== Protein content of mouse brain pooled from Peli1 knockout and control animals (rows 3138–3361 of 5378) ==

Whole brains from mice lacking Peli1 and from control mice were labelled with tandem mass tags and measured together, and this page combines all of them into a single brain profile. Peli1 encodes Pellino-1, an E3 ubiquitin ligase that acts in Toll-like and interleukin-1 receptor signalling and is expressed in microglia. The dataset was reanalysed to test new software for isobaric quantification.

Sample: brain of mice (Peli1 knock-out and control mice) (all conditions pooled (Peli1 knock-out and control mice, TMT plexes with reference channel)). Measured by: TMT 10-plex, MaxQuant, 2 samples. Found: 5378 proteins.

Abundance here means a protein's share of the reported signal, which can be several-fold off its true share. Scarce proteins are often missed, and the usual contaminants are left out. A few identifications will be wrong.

- Homer2 – Homer protein homolog 2 [Q9QWW1] — 11 ppm
- Ly6c1/Ly6c2 – Lymphocyte antigen 6C1 [P0CW02] — 11 ppm
- Smc3 – Structural maintenance of chromosomes protein 3 [Q9CW03] — 11 ppm
- Sec23ip – SEC23-interacting protein [Q6NZC7] — 11 ppm
- Nlrx1 – NLR family member X1 [Q3TL44] — 11 ppm
- Uckl1 – Uridine-cytidine kinase-like 1 [Q91YL3] — 11 ppm
- Ccdc127 – Coiled-coil domain-containing protein 127 [Q3TC33] — 11 ppm
- Serpina1b – Alpha-1-antitrypsin 1-2 [P22599] — 11 ppm
- Cpsf6 – Cleavage and polyadenylation specificity factor subunit 6 [Q6NVF9] — 11 ppm
- Mrpl13 – Large ribosomal subunit protein uL13m [Q9D1P0] — 11 ppm
- Pdlim5 – PDZ and LIM domain protein 5 [Q8CI51] — 11 ppm
- Stmn3 – Stathmin-3 [O70166] — 10 ppm
- Samd8 – Sphingomyelin synthase-related protein 1 [Q9DA37] — 10 ppm
- Stx5 – Syntaxin-5 [Q8K1E0] — 10 ppm
- Nav1 – Neuron navigator 1 [Q8CH77] — 10 ppm
- Pygl – Glycogen phosphorylase, liver form [Q9ET01] — 10 ppm
- Cdk14 – Cyclin-dependent kinase 14 [O35495] — 10 ppm
- Cdkl5 – Cyclin-dependent kinase-like 5 [Q3UTQ8] — 10 ppm
- Gstt1 – Glutathione S-transferase theta-1 [Q64471] — 10 ppm
- Tsc2 – Tuberin [Q61037] — 10 ppm
- Scg5 – Neuroendocrine protein 7B2 [P12961] — 10 ppm
- Tsc1 – Hamartin [Q9EP53] — 10 ppm
- Rap2c – Ras-related protein Rap-2c [Q8BU31] — 10 ppm
- Timm22 – Mitochondrial import inner membrane translocase subunit Tim22 [Q9CQ85] — 10 ppm
- Nup107 – Nuclear pore complex protein Nup107 [Q8BH74] — 10 ppm
- Nlgn4l – Neuroligin 4-like [B0F2B4] — 10 ppm
- Strip2 – Striatin-interacting proteins 2 [Q8C9H6] — 10 ppm
- Nudcd1 – NudC domain-containing protein 1 [Q6PIP5] — 10 ppm
- Fbxo22 – F-box only protein 22 [Q78JE5] — 10 ppm
- Kif5a – Kinesin heavy chain isoform 5A [P33175] — 10 ppm
- Clec2l – C-type lectin domain family 2 member L [P0C7M9] — 10 ppm
- Efr3a – Protein EFR3 homolog A [Q8BG67] — 10 ppm
- Hmgb3 – High mobility group protein B3 [O54879] — 10 ppm
- Ap1s2 – AP-1 complex subunit sigma-2 [Q9DB50] — 10 ppm
- Acsl4 – Long-chain-fatty-acid--CoA ligase 4 [Q9QUJ7] — 10 ppm
- Rps6ka5 – Ribosomal protein S6 kinase alpha-5 [Q8C050] — 10 ppm
- Spock2 – Testican-2 [Q9ER58] — 10 ppm
- Ccdc43 – Coiled-coil domain-containing protein 43 [Q9CR29] — 10 ppm
- Adcyap1r1 – Pituitary adenylate cyclase-activating polypeptide type I receptor [P70205] — 10 ppm
- Apba1 – Amyloid-beta A4 precursor protein-binding family A member 1 [B2RUJ5] — 10 ppm
- Itfg1 – T-cell immunomodulatory protein [Q99KW9] — 10 ppm
- Gpt – Alanine aminotransferase 1 [Q8QZR5] — 10 ppm
- Tmem63b – Mechanosensitive cation channel TMEM63B [Q3TWI9] — 10 ppm
- Cyth1 – Cytohesin-1 [Q9QX11] — 10 ppm
- Doc2a – Double C2-like domain-containing protein alpha [Q7TNF0] — 10 ppm
- Rnf123 – E3 ubiquitin-protein ligase RNF123 [Q5XPI3] — 10 ppm
- Gfer – FAD-linked sulfhydryl oxidase ALR [P56213] — 10 ppm
- Il1rapl1 – Interleukin-1 receptor accessory protein-like 1 [P59823] — 10 ppm
- Acp6 – Lysophosphatidic acid phosphatase type 6 [Q8BP40] — 10 ppm
- Ranbp6 – Ran-binding protein 6 [Q8BIV3] — 10 ppm
- Svop – Synaptic vesicle 2-related protein [Q8BFT9] — 10 ppm
- Pikfyve – 1-phosphatidylinositol 3-phosphate 5-kinase [Q9Z1T6] — 10 ppm
- Akap10 – A-kinase anchor protein 10, mitochondrial [O88845] — 10 ppm
- Map7 – Ensconsin [O88735] — 10 ppm
- Dtymk – Thymidylate kinase [P97930] — 10 ppm
- Epha5 – Ephrin type-A receptor 5 [Q60629] — 10 ppm
- Limch1 – LIM and calponin homology domains-containing protein 1 [Q3UH68] — 10 ppm
- Tomm20 – Mitochondrial import receptor subunit TOM20 homolog [Q9DCC8] — 10 ppm
- Synrg – Synergin gamma [Q5SV85] — 10 ppm
- Kctd8 – BTB/POZ domain-containing protein KCTD8 [Q50H33] — 10 ppm
- Fbxo3 – F-box only protein 3 [Q9DC63] — 10 ppm
- Bckdha – 2-oxoisovalerate dehydrogenase subunit alpha, mitochondrial [P50136] — 10 ppm
- Crbn – Protein cereblon [Q8C7D2] — 10 ppm
- S100a11 – Protein S100-A11 [P50543] — 10 ppm
- Tph2 – Tryptophan 5-hydroxylase 2 [Q8CGV2] — 10 ppm
- Emc7 – Endoplasmic reticulum membrane protein complex subunit 7 [Q9EP72] — 10 ppm
- Mvk – Mevalonate kinase [Q9R008] — 10 ppm
- Tp53bp1 – TP53-binding protein 1 [P70399] — 10 ppm
- Rnps1 – RNA-binding protein with serine-rich domain 1 [Q99M28] — 10 ppm
- RtcA – RNA 3'-terminal phosphate cyclase [Q9D7H3] — 9.9 ppm
- Cnbp – CCHC-type zinc finger nucleic acid binding protein [P53996] — 9.9 ppm
- Nudt5 – ADP-sugar pyrophosphatase [Q9JKX6] — 9.9 ppm
- Ptprj – Receptor-type tyrosine-protein phosphatase eta [Q64455] — 9.9 ppm
- Rbmxl1 – RNA binding motif protein, X-linked-like-1 [Q91VM5] — 9.9 ppm
- Isca1 – Iron-sulfur cluster assembly 1 homolog, mitochondrial [Q9D924] — 9.9 ppm
- Isca2 – Iron-sulfur cluster assembly 2 homolog, mitochondrial [Q9DCB8] — 9.9 ppm
- Grsf1 – G-rich sequence factor 1 [Q8C5Q4] — 9.9 ppm
- Papss1 – Bifunctional 3'-phosphoadenosine 5'-phosphosulfate synthase 1 [Q60967] — 9.8 ppm
- Pvalb – Parvalbumin alpha [P32848] — 9.8 ppm
- Atg16l1 – Autophagy-related protein 16-1 [Q8C0J2] — 9.8 ppm
- Snrnp40 – U5 small nuclear ribonucleoprotein 40 kDa protein [Q6PE01] — 9.8 ppm
- Pmm2 – Phosphomannomutase 2 [Q9Z2M7] — 9.8 ppm
- Osbpl9 – Oxysterol-binding protein-related protein 9 [A2A8Z1] — 9.8 ppm
- Tbrg4 – FAST kinase domain-containing protein 4 [Q91YM4] — 9.8 ppm
- Npl – N-acetylneuraminate lyase [Q9DCJ9] — 9.8 ppm
- Mapk9 – Mitogen-activated protein kinase 9 [Q9WTU6] — 9.8 ppm
- Fam114a2 – Protein FAM114A2 [Q8VE88] — 9.8 ppm
- Vars2 – Valine--tRNA ligase, mitochondrial [Q3U2A8] — 9.8 ppm
- Slc30a1 – Proton-coupled zinc antiporter SLC30A1 [Q60738] — 9.8 ppm
- Ccdc51 – Mitochondrial potassium channel [Q3URS9] — 9.7 ppm
- Epg5 – Ectopic P granules protein 5 homolog [Q80TA9] — 9.7 ppm
- Fhip1b – FHF complex subunit HOOK-interacting protein 1B [Q3U2I3] — 9.7 ppm
- Bcam – Basal cell adhesion molecule [Q9R069] — 9.6 ppm
- Ccm2 – Cerebral cavernous malformations protein 2 homolog [Q8K2Y9] — 9.6 ppm
- Selenof – Selenoprotein F [Q9ERR7] — 9.6 ppm
- C2cd4c – C2 calcium-dependent domain-containing protein 4C [Q5HZI2] — 9.6 ppm
- Mrps7 – Small ribosomal subunit protein uS7m [Q80X85] — 9.6 ppm
- Lynx1 – Ly-6/neurotoxin-like protein 1 [P0DP60] — 9.6 ppm
- Ddi2 – Protein DDI1 homolog 2 [A2ADY9] — 9.6 ppm
- Tmem9b – Transmembrane protein 9B [Q9JJR8] — 9.6 ppm
- Arl2 – ADP-ribosylation factor-like protein 2 [Q9D0J4] — 9.6 ppm
- Coq7 – NADPH-dependent 3-demethoxyubiquinone 3-hydroxylase, mitochondrial [P97478] — 9.6 ppm
- Glmn – Glomulin [Q8BZM1] — 9.5 ppm
- Adgrb2 – Adhesion G protein-coupled receptor B2 [Q8CGM1] — 9.5 ppm
- Lamtor1 – Ragulator complex protein LAMTOR1 [Q9CQ22] — 9.5 ppm
- Hdgfl2 – Hepatoma-derived growth factor-related protein 2 [Q3UMU9] — 9.5 ppm
- Nup133 – Nuclear pore complex protein Nup133 [Q8R0G9] — 9.5 ppm
- Map9 – Microtubule-associated protein 9 [Q3TRR0] — 9.5 ppm
- Pdzd8 – PDZ domain-containing protein 8 [B9EJ80] — 9.5 ppm
- Fam131b – Protein FAM131B [Q3TY60] — 9.5 ppm
- Cstb – Cystatin-B [Q62426] — 9.5 ppm
- Xxylt1 – Xyloside xylosyltransferase 1 [Q3U4G3] — 9.4 ppm
- Dad1 – Dolichyl-diphosphooligosaccharide--protein glycosyltransferase subunit DAD1 [P61804] — 9.4 ppm
- Arih1 – E3 ubiquitin-protein ligase ARIH1 [Q9Z1K5] — 9.4 ppm
- Yme1l1 – ATP-dependent zinc metalloprotease YME1L1 [O88967] — 9.4 ppm
- Camk2n1/Camk2n2 – Calcium/calmodulin-dependent protein kinase II inhibitor 1 [Q6QWF9] — 9.4 ppm
- Ncoa5 – Nuclear receptor coactivator 5 [Q91W39] — 9.4 ppm
- Ptprf – Receptor-type tyrosine-protein phosphatase F [A2A8L5] — 9.4 ppm
- Efnb1 – Ephrin-B1 [P52795] — 9.4 ppm
- Eif2b4 – Translation initiation factor eIF2B subunit delta [Q61749] — 9.4 ppm
- Apip – Methylthioribulose-1-phosphate dehydratase [Q9WVQ5] — 9.4 ppm
- Panx2 – Pannexin-2 [Q6IMP4] — 9.3 ppm
- Ppp1r12c – Protein phosphatase 1 regulatory subunit 12C [Q3UMT1] — 9.3 ppm
- Ptpmt1 – Phosphatidylglycerophosphatase and protein-tyrosine phosphatase 1 [Q66GT5] — 9.3 ppm
- Ift22 – Intraflagellar transport protein 22 homolog [Q9DAI2] — 9.3 ppm
- Virma – Protein virilizer homolog [A2AIV2] — 9.3 ppm
- Tmem87a – Transmembrane protein 87A [Q8BXN9] — 9.3 ppm
- Lrrfip1 – Leucine-rich repeat flightless-interacting protein 1 [Q3UZ39] — 9.3 ppm
- Gpaa1 – GPI-anchor transamidase component GPAA1 [Q9WTK3] — 9.3 ppm
- Sh2b1 – SH2B adapter protein 1 [Q91ZM2] — 9.3 ppm
- Mdga2 – MAM domain-containing glycosylphosphatidylinositol anchor protein 2 [P60755] — 9.3 ppm
- P06330 – Ig heavy chain V region AC38 205.12 — 9.3 ppm
- Scyl1 – N-terminal kinase-like protein [Q9EQC5] — 9.3 ppm
- Mrpl4 – Large ribosomal subunit protein uL4m [Q9DCU6] — 9.3 ppm
- Grik2 – Glutamate receptor ionotropic, kainate 2 [P39087] — 9.2 ppm
- Naa35 – N-alpha-acetyltransferase 35, NatC auxiliary subunit [Q6PHQ8] — 9.2 ppm
- Ptbp1 – Polypyrimidine tract-binding protein 1 [P17225] — 9.2 ppm
- Psme3ip1 – PSME3-interacting protein [Q91WE2] — 9.2 ppm
- Gprin3 – G protein-regulated inducer of neurite outgrowth 3 [Q8BWS5] — 9.2 ppm
- Slc7a11 – Cystine/glutamate transporter [Q9WTR6] — 9.2 ppm
- Epha7 – Ephrin type-A receptor 7 [Q61772] — 9.2 ppm
- Porcn – Protein-serine O-palmitoleoyltransferase porcupine [Q9JJJ7] — 9.2 ppm
- Tmem11 – Transmembrane protein 11, mitochondrial [Q8BK08] — 9.2 ppm
- Acbd3 – Golgi resident protein GCP60 [Q8BMP6] — 9.2 ppm
- Dek – Protein DEK [Q7TNV0] — 9.2 ppm
- Map4k2 – Mitogen-activated protein kinase kinase kinase kinase 2 [Q61161] — 9.2 ppm
- Sec11a – Signal peptidase complex catalytic subunit SEC11A [Q9R0P6] — 9.2 ppm
- Tmem43 – Transmembrane protein 43 [Q9DBS1] — 9.2 ppm
- Wipf2 – WAS/WASL-interacting protein family member 2 [Q6PEV3] — 9.2 ppm
- Arvcf – Splicing regulator ARVCF [P98203] — 9.2 ppm
- Aacs – Acetoacetyl-CoA synthetase [Q9D2R0] — 9.1 ppm
- Cbx1 – Chromobox protein homolog 1 [P83917] — 9.1 ppm
- Lgi2 – Leucine-rich repeat LGI family member 2 [Q8K4Z0] — 9.1 ppm
- Chd5 – Chromodomain-helicase-DNA-binding protein 5 [A2A8L1] — 9.1 ppm
- Ranbp3 – Ran-binding protein 3 [Q9CT10] — 9.1 ppm
- Fgf1 – Fibroblast growth factor 1 [P61148] — 9.1 ppm
- Tinagl1 – Tubulointerstitial nephritis antigen-like [Q99JR5] — 9.1 ppm
- Tmx1 – Thioredoxin-related transmembrane protein 1 [Q8VBT0] — 9 ppm
- Acads – Short-chain specific acyl-CoA dehydrogenase, mitochondrial [Q07417] — 9 ppm
- Osbpl10 – Oxysterol-binding protein-related protein 10 [S4R1M9] — 9 ppm
- Hmbs – Porphobilinogen deaminase [P22907] — 9 ppm
- Rhot2 – Mitochondrial Rho GTPase 2 [Q8JZN7] — 9 ppm
- Mfsd4a – Major facilitator superfamily domain-containing protein 4A [Q6PDC8] — 8.9 ppm
- Tial1 – Nucleolysin TIAR [P70318] — 8.9 ppm
- Plgrkt – Plasminogen receptor (KT) [Q9D3P8] — 8.9 ppm
- Arpp21 – cAMP-regulated phosphoprotein 21 [Q9DCB4] — 8.9 ppm
- Slc25a14 – Brain mitochondrial carrier protein 1 [Q9Z2B2] — 8.9 ppm
- Pls1 – Plastin-1 [Q3V0K9] — 8.9 ppm
- Map3k5 – Mitogen-activated protein kinase kinase kinase 5 [O35099] — 8.9 ppm
- Fn1 – Fibronectin [P11276] — 8.9 ppm
- Tmem35a – Novel acetylcholine receptor chaperone [Q9D328] — 8.9 ppm
- Rbsn – Rabenosyn-5 [Q80Y56] — 8.8 ppm
- Col4a1 – Collagen alpha-1(IV) chain [P02463] — 8.8 ppm
- Znf326 – DBIRD complex subunit ZNF326 [O88291] — 8.8 ppm
- Stat3 – Signal transducer and activator of transcription 3 [P42227] — 8.8 ppm
- Clcn6 – H(+)/Cl(-) exchange transporter 6 [O35454] — 8.8 ppm
- Nherf2 – Na(+)/H(+) exchange regulatory cofactor NHE-RF2 [Q9JHL1] — 8.7 ppm
- Cacna1c/Cacna1d – Voltage-dependent L-type calcium channel subunit alpha-1C [Q01815] — 8.7 ppm
- Ptpre – Receptor-type tyrosine-protein phosphatase epsilon [P49446] — 8.7 ppm
- S100a16 – Protein S100-A16 [Q9D708] — 8.7 ppm
- Psme3 – Proteasome activator complex subunit 3 [P61290] — 8.7 ppm
- Qki – KH domain-containing RNA-binding protein QKI [Q9QYS9] — 8.7 ppm
- Ophn1 – Oligophrenin-1 [Q99J31] — 8.7 ppm
- Stx8 – Syntaxin-8 [O88983] — 8.7 ppm
- Ankrd28 – Serine/threonine-protein phosphatase 6 regulatory ankyrin repeat subunit A [Q505D1] — 8.7 ppm
- Bcat2 – Branched-chain-amino-acid aminotransferase, mitochondrial [O35855] — 8.7 ppm
- Selenow – Selenoprotein W [P63300] — 8.7 ppm
- Sdcbp – Syntenin-1 [O08992] — 8.7 ppm
- Tab3 – TGF-beta-activated kinase 1 and MAP3K7-binding protein 3 [Q571K4] — 8.7 ppm
- Kbtbd3 – Kelch repeat and BTB domain-containing protein 3 [Q8BHI4] — 8.7 ppm
- Marchf5 – E3 ubiquitin-protein ligase MARCHF5 [Q3KNM2] — 8.6 ppm
- Fermt3 – Fermitin family homolog 3 [Q8K1B8] — 8.6 ppm
- Pex14 – Peroxisomal membrane protein PEX14 [Q9R0A0] — 8.6 ppm
- Tra2a – Transformer-2 protein homolog alpha [Q6PFR5] — 8.6 ppm
- Pptc7 – Protein phosphatase PTC7 homolog [Q6NVE9] — 8.6 ppm
- Fam169a – Soluble lamin-associated protein of 75 kDa [Q5XG69] — 8.6 ppm
- Mtss2 – Protein MTSS 2 [Q6P9S0] — 8.6 ppm
- Gabrb1 – Gamma-aminobutyric acid receptor subunit beta-1 [P50571] — 8.6 ppm
- Tbc1d13 – TBC1 domain family member 13 [Q8R3D1] — 8.6 ppm
- Fbxo6 – F-box only protein 6 [Q9QZN4] — 8.6 ppm
- Chkb – Choline/ethanolamine kinase [O55229] — 8.6 ppm
- Ripor1 – Rho family-interacting cell polarization regulator 1 [Q68FE6] — 8.6 ppm
- Txnl4a – Thioredoxin-like protein 4A [P83877] — 8.5 ppm
- Cpped1 – Serine/threonine-protein phosphatase CPPED1 [Q8BFS6] — 8.5 ppm
- Sash1 – SAM and SH3 domain-containing protein 1 [P59808] — 8.5 ppm
- Hace1 – E3 ubiquitin-protein ligase HACE1 [Q3U0D9] — 8.5 ppm
- Crnkl1 – Crooked neck-like protein 1 [P63154] — 8.5 ppm
- Abhd11 – sn-1-specific diacylglycerol lipase ABHD11 [Q8K4F5] — 8.5 ppm
- Lrrtm4 – Leucine-rich repeat transmembrane neuronal protein 4 [Q80XG9] — 8.5 ppm
- Dnajc19 – Mitochondrial import inner membrane translocase subunit TIM14 [Q9CQV7] — 8.5 ppm
- Prpf40a – Pre-mRNA-processing factor 40 homolog A [Q9R1C7] — 8.5 ppm
- Fhip2a – FHF complex subunit HOOK interacting protein 2A [Q8CDM8] — 8.5 ppm
- Gfod1 – Glucose-fructose oxidoreductase domain-containing protein 1 [Q3UHD2] — 8.5 ppm
- Timm10b – Mitochondrial import inner membrane translocase subunit Tim10 B [Q9WV96] — 8.5 ppm
- Cyth3 – Cytohesin-3 [O08967] — 8.5 ppm
- Suox – Sulfite oxidase, mitochondrial [Q8R086] — 8.5 ppm
- S100a9 – Protein S100-A9 [P31725] — 8.4 ppm
- Dnajc16 – DnaJ homolog subfamily C member 16 [Q80TN4] — 8.4 ppm
- Mrpl46 – Large ribosomal subunit protein mL46 [Q9EQI8] — 8.4 ppm
- Umps – Uridine 5'-monophosphate synthase [P13439] — 8.4 ppm
- Prex2 – Phosphatidylinositol 3,4,5-trisphosphate-dependent Rac exchanger 2 protein [Q3LAC4] — 8.4 ppm
- Tbl1xr1/Tbl1x – F-box-like/WD repeat-containing protein TBL1XR1 [Q8BHJ5] — 8.4 ppm
- Thap11 – THAP domain-containing protein 11 [Q9JJD0] — 8.4 ppm
- Vps26c – Vacuolar protein sorting-associated protein 26C [O35075] — 8.4 ppm